**Anti-TRPC4/5 affinity purifications from mouse brain membranes: wild type versus TRPC1/4/5 triple knockout (CL-47 detergent)**

In the rodent brain, TRPC1, TRPC4 and TRPC5 are calcium-permeable channel subunits that mostly co-assemble as heteromers. Native complexes were solubilized from plasma membrane-enriched brain fractions of young mice with the ComplexioLyte CL-47 buffer. They were then isolated with a panel of antibodies against TRPC4/5. Brains from triple-knockout mice lacking all three subunits went through the same procedure, to separate channel-dependent co-purification from antibody background.

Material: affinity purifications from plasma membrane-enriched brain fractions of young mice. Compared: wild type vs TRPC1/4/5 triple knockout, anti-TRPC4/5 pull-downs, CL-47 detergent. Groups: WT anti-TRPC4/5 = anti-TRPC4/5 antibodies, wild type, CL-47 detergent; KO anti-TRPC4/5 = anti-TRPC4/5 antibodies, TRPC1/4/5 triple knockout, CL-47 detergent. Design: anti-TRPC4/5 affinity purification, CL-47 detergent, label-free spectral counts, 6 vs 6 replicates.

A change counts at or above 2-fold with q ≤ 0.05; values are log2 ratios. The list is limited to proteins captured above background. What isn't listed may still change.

Of 740 proteins compared, 1 was higher and none lower in “WT anti-TRPC4/5” than in “KO anti-TRPC4/5”.

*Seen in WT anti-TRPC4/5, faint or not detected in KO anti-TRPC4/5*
gene	protein id	description	replicates detected
Trpc4	Q9QUQ5	Short transient receptor potential channel 4	6/6

TRPC4 turns up only in wild-type purifications, as expected when the knockout lacks the antibody targets.